== Proteome of cultured mouse cortical neurons kept under APV with vehicle [1-236 of 3316] ==

Cortical neurons from E16 C57BL/6 mouse embryos were cultured and held under APV, which blocks NMDA receptors and serves as the control for chemically induced long-term potentiation, with vehicle in place of the DDHD2 inhibitor KLH-45. Whole-cell protein was measured by label-free data-independent acquisition.

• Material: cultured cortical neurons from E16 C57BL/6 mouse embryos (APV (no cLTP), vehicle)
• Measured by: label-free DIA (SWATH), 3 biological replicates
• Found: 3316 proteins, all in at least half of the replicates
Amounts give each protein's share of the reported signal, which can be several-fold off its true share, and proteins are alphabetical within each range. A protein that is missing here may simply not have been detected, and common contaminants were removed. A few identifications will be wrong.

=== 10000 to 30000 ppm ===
• Actb/Actg1 Actin, cytoplasmic 1 [P60710]
• H2ac4/H2ac6/H2ac7/… Histone H2A type 1-B [C0HKE1]
• H2bc7/H2bc14/H2bc3/… Histone H2B type 1-F/J/L [P10853]
• H4c1 Histone H4 [P62806]
• Tuba1a Tubulin alpha-1A chain [P68369]
• Tuba4a Tubulin alpha-4A chain [P68368]
• Tubb1/Tubb4b/Tubb5/… Tubulin beta-1 chain [A2AQ07]
• Tubb4b/Tubb5/Tubb2a/… Tubulin beta-4B chain [P68372]

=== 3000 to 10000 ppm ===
• Aldoa Fructose-bisphosphate aldolase A [P05064]
• Atp5f1a ATP synthase F(1) complex subunit alpha, mitochondrial [Q03265]
• Atp5f1b ATP synthase F(1) complex catalytic subunit beta, mitochondrial [P56480]
• Ckb Creatine kinase B-type [Q04447]
• Cltc Clathrin heavy chain 1 [Q68FD5]
• Dpysl2 Dihydropyrimidinase-related protein 2 [O08553]
• Eno1 Alpha-enolase [P17182]
• Gapdh Glyceraldehyde-3-phosphate dehydrogenase [P16858]
• Gnao1 Guanine nucleotide-binding protein G(o) subunit alpha [P18872]
• Gstm1 Glutathione S-transferase Mu 1 [P10649]
• H3-5/H3c1/H3c2/… Histone H3.3C [P02301]
• Hspa8 Heat shock cognate 71 kDa protein [P63017]
• Ldha L-lactate dehydrogenase A chain [P06151]
• Mdh1 Malate dehydrogenase, cytoplasmic [P14152]
• Mdh2 Malate dehydrogenase, mitochondrial [P08249]
• Mif Macrophage migration inhibitory factor [P34884]
• Pgk1 Phosphoglycerate kinase 1 [P09411]
• Pkm Pyruvate kinase PKM [P52480]
• Ppia Peptidyl-prolyl cis-trans isomerase A [P17742]
• Slc25a4 ADP/ATP translocase 1 [P48962]
• Tuba8 Tubulin alpha-8 chain [Q9JJZ2]
• Tubb2a/Tubb2b Tubulin beta-2A chain [Q7TMM9]
• Tubb2b Tubulin beta-2B chain [Q9CWF2]
• Tubb3 Tubulin beta-3 chain [Q9ERD7]
• Tubb5 Tubulin beta-5 chain [P99024]
• Vim Vimentin [P20152]
• Vsnl1 Visinin-like protein 1 [P62761]
• Ywhaz 14-3-3 protein zeta/delta [P63101]

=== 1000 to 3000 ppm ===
• Aco2 Aconitate hydratase, mitochondrial [Q99KI0]
• Acot7 Cytosolic acyl coenzyme A thioester hydrolase [Q91V12]
• Ak1 Adenylate kinase isoenzyme 1 [Q9R0Y5]
• Aldoc Fructose-bisphosphate aldolase C [P05063]
• Ap2a1 AP-2 complex subunit alpha-1 [P17426]
• Ap2m1 AP-2 complex subunit mu [P84091]
• Arpc3 Actin-related protein 2/3 complex subunit 3 [Q9JM76]
• Arpc4 Actin-related protein 2/3 complex subunit 4 [P59999]
• Atp1a3 Sodium/potassium-transporting ATPase subunit alpha-3 [Q6PIC6]
• Atp1b1 Sodium/potassium-transporting ATPase subunit beta-1 [P14094]
• Atp5mf ATP synthase F(0) complex subunit f, mitochondrial [P56135]
• Atp5po ATP synthase peripheral stalk subunit OSCP, mitochondrial [Q9DB20]
• Atp6v0a1 V-type proton ATPase 116 kDa subunit a 1 [Q9Z1G4]
• Atp6v0d1 V-type proton ATPase subunit d 1 [P51863]
• Atp6v1a V-type proton ATPase catalytic subunit A [P50516]
• Atp6v1b2 V-type proton ATPase subunit B, brain isoform [P62814]
• Atp6v1e1 V-type proton ATPase subunit E 1 [P50518]
• Bdh1 D-beta-hydroxybutyrate dehydrogenase, mitochondrial [Q80XN0]
• Calm1/Calm2/Calm3 Calmodulin-1 [P0DP26]
• Camk2a Calcium/calmodulin-dependent protein kinase type II subunit alpha [P11798]
• Camk2b Calcium/calmodulin-dependent protein kinase type II subunit beta [P28652]
• Capza2 F-actin-capping protein subunit alpha-2 [P47754]
• Cfl1 Cofilin-1 [P18760]
• Cmpk1 UMP-CMP kinase [Q9DBP5]
• Cntn1 Contactin-1 [P12960]
• Crmp1 Dihydropyrimidinase-related protein 1 [P97427]
• Cs Citrate synthase, mitochondrial [Q9CZU6]
• Cycs Cytochrome c, somatic [P62897]
• Dbi Acyl-CoA-binding protein [P31786]
• Dclk1 Serine/threonine-protein kinase DCLK1 [Q9JLM8]
• Dnm1 Dynamin-1 [P39053]
• Dpysl3 Dihydropyrimidinase-related protein 3 [Q62188]
• Dpysl4/Crmp1 Dihydropyrimidinase-related protein 4 [O35098]
• Dpysl5 Dihydropyrimidinase-related protein 5 [Q9EQF6]
• Dync1h1 Cytoplasmic dynein 1 heavy chain 1 [Q9JHU4]
• Eef1a1 Elongation factor 1-alpha 1 [P10126]
• Eef2 Elongation factor 2 [P58252]
• Fabp5 Fatty acid-binding protein 5 [Q05816]
• Fabp7 Fatty acid-binding protein, brain [P51880]
• Gda Guanine deaminase [Q9R111]
• Gdi1 Rab GDP dissociation inhibitor alpha [P50396]
• Gdi2 Rab GDP dissociation inhibitor beta [Q61598]
• Glul Glutamine synthetase [P15105]
• Got1 Aspartate aminotransferase, cytoplasmic [P05201]
• Gpi Glucose-6-phosphate isomerase [P06745]
• Gpm6a Neuronal membrane glycoprotein M6-a [P35802]
• H1-3 Histone H1.3 [P43277]
• H2ac21 Histone H2A type 2-B [Q64522]
• Hnrnpk Heterogeneous nuclear ribonucleoprotein K [P61979]
• Hsp90aa1 Heat shock protein HSP 90-alpha [P07901]
• Hsp90ab1 Heat shock protein HSP 90-beta [P11499]
• Hsp90b1 Endoplasmin [P08113]
• Hspa1l/Hspa2/Hspa8/… Heat shock 70 kDa protein 1-like [P16627]
• Hspa4 Heat shock 70 kDa protein 4 [Q61316]
• Hspa5 Endoplasmic reticulum chaperone BiP [P20029]
• Hspa9 Stress-70 protein, mitochondrial [P38647]
• Hspd1 60 kDa heat shock protein, mitochondrial [P63038]
• Hspe1 10 kDa heat shock protein, mitochondrial [Q64433]
• Hycc2 Hyccin 2 [Q8C729]
• Idh1 Isocitrate dehydrogenase [NADP] cytoplasmic [O88844]
• Ldhb L-lactate dehydrogenase B chain [P16125]
• Mapt Microtubule-associated protein tau [P10637]
• Mtco2 Cytochrome c oxidase subunit 2 [P00405]
• Ncam1 Neural cell adhesion molecule 1 [P13595]
• Negr1 Neuronal growth regulator 1 [Q80Z24]
• Npm1 Nucleophosmin [Q61937]
• Nsf Vesicle-fusing ATPase [P46460]
• Oxct1 Succinyl-CoA:3-ketoacid coenzyme A transferase 1, mitochondrial [Q9D0K2]
• Pdia3 Protein disulfide-isomerase A3 [P27773]
• Pebp1 Phosphatidylethanolamine-binding protein 1 [P70296]
• Pfn1 Profilin-1 [P62962]
• Pgam1 Phosphoglycerate mutase 1 [Q9DBJ1]
• Ppp2r1a Serine/threonine-protein phosphatase 2A 65 kDa regulatory subunit A alpha isoform [Q76MZ3]
• Prdx1 Peroxiredoxin-1 [P35700]
• Prdx2 Peroxiredoxin-2 [Q61171]
• Prdx5 Peroxiredoxin-5, mitochondrial [P99029]
• Prdx6 Peroxiredoxin-6 [O08709]
• Psap Prosaposin [Q61207]
• Rab1a Ras-related protein Rab-1A [P62821]
• Rps27a Ubiquitin-ribosomal protein eS31 fusion protein [P62983]
• Rtn1 Reticulon-1 [Q8K0T0]
• Septin11/Septin8 Septin-11 [Q8C1B7]
• Sfn 14-3-3 protein sigma [O70456]
• Slc1a3 Excitatory amino acid transporter 1 [P56564]
• Slc25a5 ADP/ATP translocase 2 [P51881]
• Snap25 Synaptosomal-associated protein 25 [P60879]
• Sptan1 Spectrin alpha chain, non-erythrocytic 1 [P16546]
• Sptbn1 Spectrin beta chain, non-erythrocytic 1 [Q62261]
• Stmn1 Stathmin [P54227]
• Stx1b Syntaxin-1B [P61264]
• Stxbp1 Syntaxin-binding protein 1 [O08599]
• Syn2 Synapsin-2 [Q64332]
• Syngr1 Synaptogyrin-1 [O55100]
• Tpi1 Triosephosphate isomerase [P17751]
• Tubb4a Tubulin beta-4A chain [Q9D6F9]
• Tubb6 Tubulin beta-6 chain [Q922F4]
• Uba1 Ubiquitin-like modifier-activating enzyme 1 [Q02053]
• Ube2n Ubiquitin-conjugating enzyme E2 N [P61089]
• Uchl1 Ubiquitin carboxyl-terminal hydrolase isozyme L1 [Q9R0P9]
• Vamp2 Vesicle-associated membrane protein 2 [P63044]
• Vcp Transitional endoplasmic reticulum ATPase [Q01853]
• Vdac1 Non-selective voltage-gated ion channel VDAC1 [Q60932]
• Ywhae 14-3-3 protein epsilon [P62259]
• Ywhag 14-3-3 protein gamma [P61982]

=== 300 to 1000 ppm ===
• Aars1 Alanine--tRNA ligase, cytoplasmic [Q8BGQ7]
• Acat1 Acetyl-CoA acetyltransferase, mitochondrial [Q8QZT1]
• Acly ATP-citrate synthase [Q91V92]
• Actr2 Actin-related protein 2 [P61161]
• Actr3 Actin-related protein 3 [Q99JY9]
• Ap2b1 AP-2 complex subunit beta [Q9DBG3]
• Atp1a1 Sodium/potassium-transporting ATPase subunit alpha-1 [Q8VDN2]
• Atp5pd ATP synthase peripheral stalk subunit d, mitochondrial [Q9DCX2]
• Atp6v1f V-type proton ATPase subunit F [Q9D1K2]
• Cand1 Cullin-associated NEDD8-dissociated protein 1 [Q6ZQ38]
• Canx Calnexin [P35564]
• Cct3 T-complex protein 1 subunit gamma [P80318]
• Cct4 T-complex protein 1 subunit delta [P80315]
• Cct8 T-complex protein 1 subunit theta [P42932]
• Cd47 Leukocyte surface antigen CD47 [Q61735]
• Cox4i1 Cytochrome c oxidase subunit 4 isoform 1, mitochondrial [P19783]
• Cox5a Cytochrome c oxidase subunit 5A, mitochondrial [P12787]
• Cox6b1 Cytochrome c oxidase subunit 6B1 [P56391]
• Ctsd Cathepsin D [P18242]
• Dlst Dihydrolipoyllysine-residue succinyltransferase component of 2-oxoglutarate dehydrogenase complex, mitochondrial [Q9D2G2]
• Eef1b Elongation factor 1-beta [O70251]
• Eif4a2/Eif4a1 Eukaryotic initiation factor 4A-II [P10630]
• Eno2 Gamma-enolase [P17183]
• Fasn Fatty acid synthase [P19096]
• Glud1 Glutamate dehydrogenase 1, mitochondrial [P26443]
• Gnaq Guanine nucleotide-binding protein G(q) subunit alpha [P21279]
• Gnb1 Guanine nucleotide-binding protein G(I)/G(S)/G(T) subunit beta-1 [P62874]
• Gnb2 Guanine nucleotide-binding protein G(I)/G(S)/G(T) subunit beta-2 [P62880]
• Gng2 Guanine nucleotide-binding protein G(I)/G(S)/G(O) subunit gamma-2 [P63213]
• Got2 Aspartate aminotransferase, mitochondrial [P05202]
• Gpm6b Neuronal membrane glycoprotein M6-b [P35803]
• Hint1 Adenosine 5'-monophosphoramidase HINT1 [P70349]
• Hk1 Hexokinase-1 [P17710]
• Hnrnpa2b1 Heterogeneous nuclear ribonucleoproteins A2/B1 [O88569]
• Hnrnpu Heterogeneous nuclear ribonucleoprotein U [Q8VEK3]
• Kpnb1 Importin subunit beta-1 [P70168]
• L1cam Neural cell adhesion molecule L1 [P11627]
• Lrrc59 Leucine-rich repeat-containing protein 59 [Q922Q8]
• Map1b Microtubule-associated protein 1B [P14873]
• Map2 Microtubule-associated protein 2 [P20357]
• Map6 Microtubule-associated protein 6 [Q7TSJ2]
• Myh10 Myosin-10 [Q61879]
• Myl6 Myosin light polypeptide 6 [Q60605]
• Napg Gamma-soluble NSF attachment protein [Q9CWZ7]
• Ncdn Neurochondrin [Q9Z0E0]
• Nme1 Nucleoside diphosphate kinase A [P15532]
• Npepps Puromycin-sensitive aminopeptidase [Q11011]
• Nptn Neuroplastin [P97300]
• Pafah1b2 Platelet-activating factor acetylhydrolase IB subunit alpha2 [Q61206]
• Pdia6 Protein disulfide-isomerase A6 [Q922R8]
• Pfkp ATP-dependent 6-phosphofructokinase, platelet type [Q9WUA3]
• Pfn2 Profilin-2 [Q9JJV2]
• Pgrmc1 Membrane-associated progesterone receptor component 1 [O55022]
• Phb1 Prohibitin 1 [P67778]
• Ppa1 Inorganic pyrophosphatase [Q9D819]
• Ppp3ca Protein phosphatase 3 catalytic subunit alpha [P63328]
• Psmc3 26S proteasome regulatory subunit 6A [O88685]
• Psmd8 26S proteasome non-ATPase regulatory subunit 8 [Q9CX56]
• Rab10 Ras-related protein Rab-10 [P61027]
• Rab35 Ras-related protein Rab-35 [Q6PHN9]
• Rac1 Ras-related C3 botulinum toxin substrate 1 [P63001]
• Rac3/Rac1 Ras-related C3 botulinum toxin substrate 3 [P60764]
• Rpl13 Large ribosomal subunit protein eL13 [P47963]
• Rpl27a Large ribosomal subunit protein uL15 [P14115]
• Rpl4 Large ribosomal subunit protein uL4 [Q9D8E6]
• Rpl6 Large ribosomal subunit protein eL6 [P47911]
• Rpl7 Large ribosomal subunit protein uL30 [P14148]
• Rplp1 Large ribosomal subunit protein P1 [P47955]
• Rplp2 Large ribosomal subunit protein P2 [P99027]
• Rps16 Small ribosomal subunit protein uS9 [P14131]
• Rps18 Small ribosomal subunit protein uS13 [P62270]
• Rps2 Small ribosomal subunit protein uS5 [P25444]
• Rps28 Small ribosomal subunit protein eS28 [P62858]
• Rps9 Small ribosomal subunit protein uS4 [Q6ZWN5]
• Septin7 Septin-7 [O55131]
• Slc25a3 Solute carrier family 25 member 3 [Q8VEM8]
• Snap91/Picalm Clathrin coat assembly protein AP180 [Q61548]
• Snca/Sncb Alpha-synuclein [O55042]
• Sncb Beta-synuclein [Q91ZZ3]
• Sod1 Superoxide dismutase [Cu-Zn] [P08228]
• Srsf3 Serine/arginine-rich splicing factor 3 [P84104]
• Stip1 Stress-induced-phosphoprotein 1 [Q60864]
• Syn1 Synapsin-1 [O88935]
• Syngr3 Synaptogyrin-3 [Q8R191]
• Syp Synaptophysin [Q62277]
• Syt1 Synaptotagmin-1 [P46096]
• Thy1 Thy-1 membrane glycoprotein [P01831]
• Tkt Transketolase [P40142]
• Ttc19 Tetratricopeptide repeat protein 19, mitochondrial [Q8CC21]
• Tufm Elongation factor Tu, mitochondrial [Q8BFR5]
• Uba1y/Uba1 Ubiquitin-like modifier-activating enzyme 1 Y [P31254]
• Usp5 Ubiquitin carboxyl-terminal hydrolase 5 [P56399]
• Vapa Vesicle-associated membrane protein-associated protein A [Q9WV55]
• Vdac3 Non-selective voltage-gated ion channel VDAC3 [Q60931]
• Ywhab 14-3-3 protein beta/alpha [Q9CQV8]
• Ywhaq 14-3-3 protein theta [P68254]

Besides cytoskeletal proteins and histones, cytosolic enzymes such as creatine kinase B, enolase, cyclophilin A and malate dehydrogenase rank high, as expected for a whole-cell lysate. Vimentin and brain fatty acid-binding protein FABP7 indicate glial or progenitor cells in the culture, while visinin-like protein 1, UCHL1 and CaMKII beta mark the neurons.